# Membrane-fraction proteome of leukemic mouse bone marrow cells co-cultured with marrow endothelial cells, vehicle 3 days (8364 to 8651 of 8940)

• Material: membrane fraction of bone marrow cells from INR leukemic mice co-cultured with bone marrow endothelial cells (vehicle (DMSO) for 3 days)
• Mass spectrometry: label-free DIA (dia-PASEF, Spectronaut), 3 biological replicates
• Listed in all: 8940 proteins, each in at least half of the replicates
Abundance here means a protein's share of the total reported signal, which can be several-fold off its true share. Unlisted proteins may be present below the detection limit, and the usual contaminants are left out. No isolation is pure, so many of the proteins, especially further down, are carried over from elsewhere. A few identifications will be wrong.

| rank | gene | protein id | abundance (ppm) | detected in | annotated in |
| --- | --- | --- | --- | --- | --- |
| 8364 | Shroom4 | Q1W617 | 1.7 | 3/3 | cytoplasm and cytoskeleton |
| 8365 | Vmac | Q8BP01 | 1.7 | 2/3 | cytoplasm |
| 8366 | Ulk1 | O70405 | 1.7 | 3/3 | cytoplasm and cytosol |
| 8367 | Zmat5 | Q9CQR5 | 1.7 | 3/3 | nucleus |
| 8368 | Shld2 | Q3UEN2 | 1.7 | 3/3 | chromosome |
| 8369 | Tulp3 | O88413 | 1.7 | 3/3 | nucleus and cell membrane |
| 8370 | Pstk | Q8BP74 | 1.7 | 3/3 |  |
| 8371 | Gprasp3 | Q6PB60 | 1.7 | 3/3 | cytoplasm and nucleus |
| 8372 | Fzd4 | Q61088 | 1.7 | 3/3 | cell membrane |
| 8373 | Cep120 | Q7TSG1 | 1.7 | 3/3 | cytoplasm and cytoskeleton |
| 8374 | Cenpc | P49452 | 1.7 | 3/3 | nucleus and chromosome |
| 8375 | Znf263 | Q8CF60 | 1.7 | 3/3 | nucleus |
| 8376 | Mapda | Q80SY6 | 1.6 | 3/3 |  |
| 8377 | Gngt2 | Q61017 | 1.6 | 3/3 | cell membrane |
| 8378 | Sema6d | Q76KF0 | 1.6 | 3/3 | cell membrane |
| 8379 | Large1 | Q9Z1M7 | 1.6 | 3/3 | Golgi |
| 8380 | Traf5 | P70191 | 1.6 | 3/3 | cytoplasm and cytosol |
| 8381 | Cdkn2aipnl | Q9D211 | 1.6 | 3/3 |  |
| 8382 | Aven | Q9D9K3 | 1.6 | 3/3 | endomembrane system |
| 8383 | Gas6 | Q61592 | 1.6 | 3/3 | secreted |
| 8384 | E2f8 | Q58FA4 | 1.6 | 3/3 | nucleus |
| 8385 | Smyd4 | Q8BTK5 | 1.6 | 3/3 | nucleus and cytoplasm |
| 8386 | Ppm1e | Q80TL0 | 1.6 | 3/3 | nucleus and cytoplasm |
| 8387 | Gas7 | Q60780 | 1.6 | 3/3 | cytoplasm |
| 8388 | Sh3bp5l | Q99LH9 | 1.6 | 3/3 |  |
| 8389 | Hace1 | Q3U0D9 | 1.6 | 3/3 | Golgi and cytoplasm |
| 8390 | Sh3rf1 | Q69ZI1 | 1.6 | 3/3 | cytoplasm and perinuclear region |
| 8391 | Cbfa2t2 | O70374 | 1.6 | 3/3 | nucleus |
| 8392 | Sema3a | O08665 | 1.6 | 3/3 | secreted |
| 8393 | P2ry1 | P49650 | 1.6 | 3/3 | cell membrane |
| 8394 | Wdsub1 | Q9D0I6 | 1.6 | 3/3 |  |
| 8395 | Soat2 | O88908 | 1.6 | 3/3 | endoplasmic reticulum |
| 8396 | Maged1 | Q9QYH6 | 1.6 | 3/3 | nucleus and cytoplasm |
| 8397 | Mtcl2 | E1U8D0 | 1.6 | 3/3 | secreted and cytoplasm |
| 8398 | Derl3 | Q9D8K3 | 1.6 | 3/3 | endoplasmic reticulum |
| 8399 | Pram1 | Q6BCL1 | 1.6 | 3/3 |  |
| 8400 | Polr3h | Q9D2C6 | 1.6 | 3/3 | nucleus |
| 8401 | Cmklr1 | P97468 | 1.6 | 3/3 | cell membrane |
| 8402 | Mmp15 | O54732 | 1.6 | 3/3 | membrane |
| 8403 | Thumpd2 | Q9CZB3 | 1.6 | 3/3 | nucleus |
| 8404 | Swt1 | Q9DBQ9 | 1.6 | 3/3 |  |
| 8405 | Q3UJC8 | Q3UJC8 | 1.6 | 3/3 |  |
| 8406 | Tlr8 | P58682 | 1.6 | 3/3 | endosome membrane |
| 8407 | Pcmtd1 | P59913 | 1.6 | 3/3 | cytoplasm and membrane |
| 8408 | Rin2 | Q9D684 | 1.6 | 3/3 | cytoplasm |
| 8409 | Sdc3 | Q64519 | 1.6 | 3/3 | cell membrane |
| 8410 | Ift52 | Q62559 | 1.6 | 3/3 | cell projection and cilium |
| 8411 | Mob3c | Q8BJG4 | 1.6 | 3/3 |  |
| 8412 | Tbc1d25 | A1A5B6 | 1.6 | 3/3 | cytoplasm and cytoplasmic vesicle |
| 8413 | Znf655 | Q9CZP3 | 1.6 | 3/3 | nucleus |
| 8414 | Tesk1 | O70146 | 1.6 | 3/3 | cytoplasm and perinuclear region |
| 8415 | Lysmd1 | Q9D0E3 | 1.6 | 3/3 |  |
| 8416 | Klhl18 | E9Q4F2 | 1.6 | 3/3 |  |
| 8417 | Ltv1 | Q6NSQ7 | 1.6 | 3/3 |  |
| 8418 | Znf148 | Q61624 | 1.6 | 3/3 | nucleus |
| 8419 | Rab30 | Q923S9 | 1.6 | 3/3 | membrane and Golgi |
| 8420 | Ppard | P35396 | 1.6 | 3/3 | nucleus |
| 8421 | Epb41l4b | Q9JMC8 | 1.6 | 3/3 | cytoplasm and cell junction |
| 8422 | Fam241b | Q9D882 | 1.6 | 3/3 | membrane |
| 8423 | Cp | Q61147 | 1.6 | 3/3 | secreted |
| 8424 | Elf4 | Q9Z2U4 | 1.6 | 3/3 | nucleus and pml body |
| 8425 | C1ra | Q8CG16 | 1.6 | 3/3 | secreted and cell surface |
| 8426 | Klf10 | O89091 | 1.6 | 2/3 | nucleus |
| 8427 | Trnau1ap | Q80VC6 | 1.6 | 3/3 | nucleus and cytoplasm |
| 8428 | Cdkn2d | Q60773 | 1.6 | 3/3 | nucleus and cytoplasm |
| 8429 | Ap4s1 | Q9WVL1 | 1.6 | 3/3 | Golgi |
| 8430 | Rabl2 | E9Q9D5 | 1.6 | 3/3 |  |
| 8431 | Usp40 | Q8BWR4 | 1.6 | 3/3 |  |
| 8432 | Gab2 | Q9Z1S8 | 1.6 | 3/3 | cytoplasm and cell membrane |
| 8433 | Med19 | Q8C1S0 | 1.6 | 3/3 | nucleus |
| 8434 | Them4 | Q3UUI3 | 1.6 | 3/3 | cell membrane and cell projection |
| 8435 | Rflnb | Q5SVD0 | 1.6 | 3/3 | cytoplasm and cytoskeleton |
| 8436 | Mafk | Q61827 | 1.6 | 3/3 | nucleus |
| 8437 | Ceacam2 | Q925P2 | 1.6 | 3/3 | cell membrane |
| 8438 | Il1rn | P25085 | 1.6 | 3/3 | secreted and cytoplasm |
| 8439 | Mapk12 | O08911 | 1.5 | 3/3 | cytoplasm and nucleus |
| 8440 | Mrtfa | Q8K4J6 | 1.5 | 3/3 | cytoplasm and nucleus |
| 8441 | Nktr | P30415 | 1.5 | 3/3 | cell membrane |
| 8442 | Klhl24 | Q8BRG6 | 1.5 | 3/3 | perikaryon and cell projection |
| 8443 | Cdk18 | Q04899 | 1.5 | 3/3 |  |
| 8444 | Kremen1 | Q99N43 | 1.5 | 3/3 | cell membrane |
| 8445 | Epc1 | Q8C9X6 | 1.5 | 3/3 | nucleus and cytoplasm |
| 8446 | Il18bp | Q9Z0M9 | 1.5 | 3/3 | secreted |
| 8447 | Prr5 | Q812A5 | 1.5 | 3/3 |  |
| 8448 | Kctd21 | Q3URF8 | 1.5 | 3/3 |  |
| 8449 | Poll | Q9QXE2 | 1.5 | 3/3 | nucleus |
| 8450 | Slc45a4 | Q0P5V9 | 1.5 | 3/3 | membrane |
| 8451 | Bag4 | Q8CI61 | 1.5 | 3/3 | cytoplasm |
| 8452 | Rpf1 | Q7TND5 | 1.5 | 3/3 | nucleus and nucleolus |
| 8453 | Cd300ld | Q8VCH2 | 1.5 | 3/3 | cell membrane |
| 8454 | Scimp | Q3UU41 | 1.5 | 3/3 | cell membrane and cytoplasmic vesicle |
| 8455 | Ift27 | Q9D0P8 | 1.5 | 3/3 | cell projection and cilium |
| 8456 | Rgcc | Q9DBX1 | 1.5 | 3/3 | cytoplasm and nucleus |
| 8457 | Tmcc2 | Q80W04 | 1.5 | 3/3 | endoplasmic reticulum |
| 8458 | Stau2 | Q8CJ67 | 1.5 | 3/3 | cytoplasm and nucleus |
| 8459 | Lin54 | Q571G4 | 1.5 | 3/3 | nucleus |
| 8460 | Rcan3 | Q9JKK0 | 1.5 | 3/3 |  |
| 8461 | Mterf1b/Mterf1a | B9EJ57 | 1.5 | 3/3 | mitochondrion |
| 8462 | Mfng | O09008 | 1.5 | 3/3 | Golgi |
| 8463 | Zbtb20 | Q8K0L9 | 1.5 | 3/3 | nucleus |
| 8464 | Chn1 | Q91V57 | 1.5 | 3/3 |  |
| 8465 | Fam83d | Q9D7I8 | 1.5 | 3/3 | cytoplasm and cytoskeleton |
| 8466 | Runx3 | Q64131 | 1.5 | 3/3 | nucleus and cytoplasm |
| 8467 | Rdh16 | O54909 | 1.5 | 3/3 | endoplasmic reticulum and microsome membrane |
| 8468 | Il18 | P70380 | 1.5 | 3/3 | cytoplasm and secreted |
| 8469 | Nbea | Q9EPN1 | 1.5 | 3/3 | membrane and endomembrane system |
| 8470 | Ift122 | Q6NWV3 | 1.5 | 3/3 | cell projection and cilium |
| 8471 | Q9D2X8 | Q9D2X8 | 1.5 | 3/3 |  |
| 8472 | Trim2 | Q9ESN6 | 1.5 | 3/3 | cytoplasm |
| 8473 | Gpatch11 | Q3UFS4 | 1.5 | 3/3 | chromosome and centromere |
| 8474 | Rusc2 | Q80U22 | 1.5 | 3/3 | cytoplasm and cytosol |
| 8475 | Pwwp2b | E9Q9M8 | 1.5 | 3/3 | nucleus |
| 8476 | Gimap8 | Q75N62 | 1.5 | 3/3 | endoplasmic reticulum and Golgi |
| 8477 | Tulp4 | Q9JIL5 | 1.5 | 3/3 | cytoplasm |
| 8478 | Peli1 | Q8C669 | 1.5 | 3/3 | chromosome |
| 8479 | Recql4 | Q75NR7 | 1.5 | 3/3 | cytoplasm and nucleus |
| 8480 | Clspn | Q80YR7 | 1.5 | 3/3 | nucleus |
| 8481 | Irak2 | Q8CFA1 | 1.5 | 3/3 |  |
| 8482 | Gabbr1 | Q9WV18 | 1.5 | 3/3 | cell membrane and postsynaptic cell membrane |
| 8483 | Rab3il1 | Q8VDV3 | 1.4 | 3/3 |  |
| 8484 | Robo4 | Q8C310 | 1.4 | 3/3 |  |
| 8485 | Cry2 | Q9R194 | 1.4 | 3/3 | cytoplasm and nucleus |
| 8486 | Usp28 | Q5I043 | 1.4 | 3/3 | nucleus and nucleoplasm |
| 8487 | Pagr1a | Q99L02 | 1.4 | 3/3 | nucleus |
| 8488 | Itga9 | B8JK39 | 1.4 | 3/3 | membrane |
| 8489 | Rasal1 | Q9Z268 | 1.4 | 3/3 |  |
| 8490 | Abtb2 | Q7TQI7 | 1.4 | 3/3 |  |
| 8491 | Usp37 | Q8C0R0 | 1.4 | 3/3 | nucleus and chromosome |
| 8492 | Dlg3 | P70175 | 1.4 | 3/3 |  |
| 8493 | Mier3 | Q3UHF3 | 1.4 | 3/3 | nucleus |
| 8494 | Tctn3 | Q8R2Q6 | 1.4 | 3/3 | membrane |
| 8495 | Lig4 | Q8BTF7 | 1.4 | 3/3 | nucleus |
| 8496 | Rnf166 | Q3U9F6 | 1.4 | 3/3 | cytoplasm |
| 8497 | Acot4 | Q8BWN8 | 1.4 | 3/3 | peroxisome |
| 8498 | Fggy | A2AJL3 | 1.4 | 3/3 |  |
| 8499 | Hlx | Q61670 | 1.4 | 3/3 | nucleus |
| 8500 | Wdr25 | E9Q349 | 1.4 | 3/3 |  |
| 8501 | Cenpi | Q8K1K4 | 1.4 | 3/3 | nucleus and chromosome |
| 8502 | Mmp13 | P33435 | 1.4 | 3/3 | secreted and extracellular space |
| 8503 | Avpi1 | Q9D7H4 | 1.4 | 3/3 |  |
| 8504 | Gtf2ird1 | Q9JI57 | 1.4 | 3/3 | nucleus |
| 8505 | Atxn7l3 | A2AWT3 | 1.4 | 3/3 | nucleus |
| 8506 | Star | P51557 | 1.4 | 3/3 | mitochondrion |
| 8507 | Fst | P47931 | 1.4 | 3/3 | secreted and nucleus |
| 8508 | Pde4dip | Q80YT7 | 1.4 | 3/3 | cytoplasm and cytoskeleton |
| 8509 | Actmap | J3QPC3 | 1.4 | 3/3 | cytoplasm |
| 8510 | Tspyl2 | Q7TQI8 | 1.4 | 3/3 | nucleus and cytoplasm |
| 8511 | Fnip1 | Q68FD7 | 1.4 | 3/3 | lysosome and cytoplasm |
| 8512 | Phtf2 | Q8CB19 | 1.4 | 3/3 | membrane |
| 8513 | Kiaa0513 | Q8R0A7 | 1.4 | 3/3 |  |
| 8514 | Dlg4 | Q62108 | 1.4 | 3/3 | cell membrane and postsynaptic density |
| 8515 | Pfkfb1 | P70266 | 1.4 | 3/3 |  |
| 8516 | Qpct | Q9CYK2 | 1.4 | 3/3 | secreted |
| 8517 | Ccdc82 | Q6PG04 | 1.4 | 3/3 |  |
| 8518 | Fcgr1 | P26151 | 1.4 | 3/3 | cell membrane |
| 8519 | Dync2li1 | Q8K0T2 | 1.4 | 3/3 | cytoplasm and cell projection |
| 8520 | Ndor1 | A2AI05 | 1.4 | 3/3 | cytoplasm and perinuclear region |
| 8521 | Abcg3 | Q99P81 | 1.4 | 3/3 | membrane |
| 8522 | Znf787 | Q8BIF9 | 1.4 | 3/3 | nucleus |
| 8523 | Spc24 | Q9D083 | 1.4 | 3/3 | nucleus and chromosome |
| 8524 | Rfxank | Q9Z205 | 1.4 | 3/3 | cytoplasm and nucleus |
| 8525 | Ubox5 | Q925F4 | 1.4 | 3/3 | nucleus |
| 8526 | Taf1a | P97357 | 1.4 | 3/3 | nucleus and nucleolus |
| 8527 | Dcaf12 | Q8BGZ3 | 1.4 | 3/3 | cytoplasm and cytoskeleton |
| 8528 | Tubd1 | Q9R1K7 | 1.4 | 3/3 | cell projection and cilium |
| 8529 | Ttc32 | Q9DAC7 | 1.4 | 3/3 |  |
| 8530 | Sbf2 | E9PXF8 | 1.4 | 3/3 | cytoplasm and perinuclear region |
| 8531 | Ddx59 | Q9DBN9 | 1.4 | 3/3 | cytoplasm and nucleus |
| 8532 | Clcn2 | Q9R0A1 | 1.4 | 3/3 | cell membrane and myelin membrane |
| 8533 | Myo10 | F8VQB6 | 1.3 | 3/3 | cytoplasm and cytosol |
| 8534 | Slc46a1 | Q6PEM8 | 1.3 | 3/3 | cell membrane and apical cell membrane |
| 8535 | Bmp1 | P98063 | 1.3 | 2/3 | Golgi and secreted |
| 8536 | Rccd1 | Q8BTU7 | 1.3 | 3/3 | chromosome |
| 8537 | Rgl1 | Q60695 | 1.3 | 3/3 |  |
| 8538 | Syt11 | Q9R0N3 | 1.3 | 3/3 | cytoplasmic vesicle membrane and perikaryon |
| 8539 | Azi2 | Q9QYP6 | 1.3 | 3/3 | cytoplasm |
| 8540 | Rassf8 | Q8CJ96 | 1.3 | 3/3 |  |
| 8541 | Gsta2/Gsta1 | P10648 | 1.3 | 3/3 |  |
| 8542 | Hexim2 | Q3TVI4 | 1.3 | 3/3 | nucleus |
| 8543 | Asb7 | Q91ZU0 | 1.3 | 3/3 | nucleus and cytoplasm |
| 8544 | Klhl26 | Q8BGY4 | 1.3 | 3/3 |  |
| 8545 | Amd2/Amd1 | D3Z6H8 | 1.3 | 3/3 |  |
| 8546 | Fblim1 | Q71FD7 | 1.3 | 3/3 | cell junction and focal adhesion |
| 8547 | Clec11a | O88200 | 1.3 | 3/3 | cytoplasm and secreted |
| 8548 | Exo5 | Q9CXP9 | 1.3 | 3/3 | nucleus and cytoplasm |
| 8549 | Brms1l | Q3U1T3 | 1.3 | 3/3 | nucleus |
| 8550 | Erbb2 | P70424 | 1.3 | 3/3 | cell membrane and cell projection |
| 8551 | Thsd7a | Q69ZU6 | 1.3 | 3/3 | cell membrane and cell projection |
| 8552 | Cradd | O88843 | 1.3 | 3/3 | cytoplasm and nucleus |
| 8553 | Tpk1 | Q9R0M5 | 1.3 | 3/3 |  |
| 8554 | Dmtf1 | Q8CE22 | 1.3 | 3/3 | nucleus |
| 8555 | Lrrcc1 | Q69ZB0 | 1.3 | 3/3 | cytoplasm and cytoskeleton |
| 8556 | Ptov1 | Q91VU8 | 1.3 | 3/3 | cytoplasm and nucleus |
| 8557 | Adamtsl4 | Q80T21 | 1.3 | 3/3 | secreted and extracellular space |
| 8558 | Prss30 | Q9QYZ9 | 1.3 | 3/3 | cell membrane |
| 8559 | Emcn | Q9R0H2 | 1.3 | 3/3 | membrane |
| 8560 | Pip5k1b | P70181 | 1.3 | 3/3 | cytoplasm and cytosol |
| 8561 | Gprin3 | Q8BWS5 | 1.3 | 3/3 |  |
| 8562 | Tnks2 | Q3UES3 | 1.3 | 3/3 | cytoplasm and Golgi |
| 8563 | Arhgef3 | Q91X46 | 1.3 | 3/3 | cytoplasm |
| 8564 | Kif24 | Q6NWW5 | 1.3 | 3/3 | cytoplasm and cytoskeleton |
| 8565 | Nek8 | Q91ZR4 | 1.3 | 3/3 | cytoplasm and cytoskeleton |
| 8566 | Calr3 | Q9D9Q6 | 1.3 | 3/3 | endoplasmic reticulum |
| 8567 | Palb2 | Q3U0P1 | 1.3 | 3/3 | nucleus |
| 8568 | Med9 | Q8VCS6 | 1.3 | 3/3 | nucleus |
| 8569 | Rnf217 | D3YYI7 | 1.3 | 3/3 | membrane and cytoplasm |
| 8570 | Gpr35 | Q9ES90 | 1.3 | 3/3 | cell membrane |
| 8571 | Ccdc88a | Q5SNZ0 | 1.3 | 3/3 | cell membrane and cytoplasm |
| 8572 | Mob3b | Q8VE04 | 1.3 | 3/3 |  |
| 8573 | Fkbp14 | P59024 | 1.3 | 3/3 | endoplasmic reticulum |
| 8574 | Q8K207 | Q8K207 | 1.3 | 3/3 |  |
| 8575 | Emid1 | Q91VF5 | 1.3 | 3/3 | secreted and extracellular space |
| 8576 | Dcaf15 | Q6PFH3 | 1.3 | 3/3 |  |
| 8577 | Ccnd1 | P25322 | 1.3 | 3/3 | nucleus and cytoplasm |
| 8578 | Abcg1 | Q64343 | 1.3 | 3/3 | endoplasmic reticulum and Golgi |
| 8579 | Setdb2 | Q8C267 | 1.3 | 3/3 | nucleus and chromosome |
| 8580 | Rilpl1 | Q9JJC6 | 1.3 | 3/3 | cytoplasm and cytosol |
| 8581 | Znf131 | Q8K3J5 | 1.3 | 3/3 | nucleus |
| 8582 | Inip | Q3TXT3 | 1.3 | 3/3 | nucleus |
| 8583 | Jag1 | Q9QXX0 | 1.3 | 3/3 | membrane and cell membrane |
| 8584 | Zmym5 | Q3U2E2 | 1.3 | 3/3 | nucleus |
| 8585 | Knstrn | Q9D9Z1 | 1.3 | 3/3 | nucleus and chromosome |
| 8586 | Gchfr | P99025 | 1.2 | 3/3 | nucleus and cytoplasm |
| 8587 | Kdm8 | Q9CXT6 | 1.2 | 3/3 | nucleus and chromosome |
| 8588 | Entr1 | A2AIW0 | 1.2 | 3/3 | cytoplasm and early endosome |
| 8589 | Ccdc9b | A3KGF9 | 1.2 | 3/3 |  |
| 8590 | Sprtn | G3X912 | 1.2 | 3/3 | nucleus and chromosome |
| 8591 | Ska3 | Q8C263 | 1.2 | 3/3 | cytoplasm and cytoskeleton |
| 8592 | Tlr5 | Q9JLF7 | 1.2 | 3/3 | membrane |
| 8593 | Clca3a1 | Q9QX15 | 1.2 | 3/3 | cell membrane |
| 8594 | Twsg1 | Q9EP52 | 1.2 | 3/3 | secreted |
| 8595 | Grap2 | O89100 | 1.2 | 3/3 | nucleus and cytoplasm |
| 8596 | Cdnf | Q8CC36 | 1.2 | 3/3 | secreted |
| 8597 | Ppp1r12b | Q8BG95 | 1.2 | 3/3 | cytoplasm and cytoskeleton |
| 8598 | Chfr | Q810L3 | 1.2 | 3/3 | nucleus and pml body |
| 8599 | Midn | Q3TPJ7 | 1.2 | 3/3 | nucleus and cytoplasm |
| 8600 | Xbp1 | O35426 | 1.2 | 3/3 | endoplasmic reticulum and nucleus |
| 8601 | Ubtd2 | Q6PGH0 | 1.2 | 3/3 | cytoplasm |
| 8602 | Tfr2 | Q9JKX3 | 1.2 | 3/3 | cell membrane and cytoplasm |
| 8603 | Znf639 | Q99KZ6 | 1.2 | 3/3 | nucleus |
| 8604 | Cx3cr1 | Q9Z0D9 | 1.2 | 2/3 | cell membrane |
| 8605 | Zswim3 | Q8CFL8 | 1.2 | 3/3 |  |
| 8606 | Hook1 | Q8BIL5 | 1.2 | 3/3 | cytoplasm and cytoskeleton |
| 8607 | Kmt2e | Q3UG20 | 1.2 | 3/3 | chromosome and cytoplasm |
| 8608 | Ccdc14 | Q8K2J4 | 1.2 | 3/3 | cytoplasm and cytoskeleton |
| 8609 | Brwd3 | A2AHJ4 | 1.2 | 3/3 |  |
| 8610 | Cd302 | Q9DCG2 | 1.2 | 3/3 | membrane and cell projection |
| 8611 | Rnf135 | Q9CWS1 | 1.2 | 3/3 | cytoplasm and stress granule |
| 8612 | Sned1 | Q70E20 | 1.2 | 3/3 | secreted and extracellular space |
| 8613 | Dusp7 | Q91Z46 | 1.2 | 3/3 | cytoplasm |
| 8614 | Pla2r1 | Q62028 | 1.2 | 3/3 | cell membrane and secreted |
| 8615 | Acp3 | Q8CE08 | 1.2 | 3/3 | secreted and cell membrane |
| 8616 | C1qtnf12 | Q8R2Z0 | 1.2 | 3/3 | secreted |
| 8617 | Aamdc | Q8R0P4 | 1.2 | 3/3 | cytoplasm |
| 8618 | Map3k6 | Q9WTR2 | 1.2 | 3/3 |  |
| 8619 | Btg3 | P50615 | 1.2 | 3/3 |  |
| 8620 | Urm1 | Q9D2P4 | 1.2 | 3/3 | cytoplasm |
| 8621 | Hhat | Q8BMT9 | 1.2 | 3/3 | endoplasmic reticulum and Golgi |
| 8622 | Rnf215 | Q5SPX3 | 1.2 | 3/3 | membrane |
| 8623 | Ppp1r3f | Q9JIG4 | 1.2 | 3/3 | membrane |
| 8624 | Pilra | Q2YFS3 | 1.2 | 3/3 | membrane |
| 8625 | Cep83 | Q9D5R3 | 1.2 | 3/3 | cytoplasm and cytoskeleton |
| 8626 | Ca13 | Q9D6N1 | 1.2 | 3/3 |  |
| 8627 | Zc3h8 | Q9JJ48 | 1.2 | 3/3 | nucleus |
| 8628 | Dchs1 | E9PVD3 | 1.2 | 3/3 | cell membrane |
| 8629 | Dgkq | Q6P5E8 | 1.2 | 3/3 | cytoplasm and cytosol |
| 8630 | Ell2 | Q3UKU1 | 1.2 | 3/3 | nucleus |
| 8631 | Far2 | Q7TNT2 | 1.2 | 3/3 | peroxisome |
| 8632 | Ca2 | P00920 | 1.2 | 3/3 | cytoplasm and cell membrane |
| 8633 | Cbx6 | Q9DBY5 | 1.1 | 3/3 | nucleus and chromosome |
| 8634 | Pid1 | Q3UBG2 | 1.1 | 3/3 | cytoplasm |
| 8635 | Afmid | Q8K4H1 | 1.1 | 3/3 | cytoplasm and cytosol |
| 8636 | Zbtb33 | Q8BN78 | 1.1 | 3/3 | nucleus |
| 8637 | Gstm7 | Q80W21 | 1.1 | 3/3 | cytoplasm |
| 8638 | Tgif1/Tgif2 | P70284 | 1.1 | 3/3 | nucleus |
| 8639 | Axl | Q00993 | 1.1 | 3/3 | cell membrane |
| 8640 | Adamtsl1 | Q8BLI0 | 1.1 | 3/3 | secreted and extracellular space |
| 8641 | Gab3 | Q8BSM5 | 1.1 | 3/3 |  |
| 8642 | Apbb1 | Q9QXJ1 | 1.1 | 3/3 | cell membrane and cytoplasm |
| 8643 | Fbxo31 | Q3TQF0 | 1.1 | 3/3 | cytoplasm and cytoskeleton |
| 8644 | Marchf7 | Q9WV66 | 1.1 | 3/3 | cytoplasm |
| 8645 | Eva1c | P58659 | 1.1 | 3/3 | cell membrane |
| 8646 | Klra2 | Q60660 | 1.1 | 3/3 | membrane |
| 8647 | Tsc22d1 | P62500 | 1.1 | 3/3 | cytoplasm and nucleus |
| 8648 | Cdc14b | Q6PFY9 | 1.1 | 3/3 | nucleus and nucleolus |
| 8649 | Sdccag8 | Q80UF4 | 1.1 | 3/3 | cytoplasm and cytoskeleton |
| 8650 | Kics2 | Q6P1I3 | 1.1 | 3/3 | lysosome |
| 8651 | Flrt3 | Q8BGT1 | 1.1 | 3/3 | cell membrane and presynaptic cell membrane |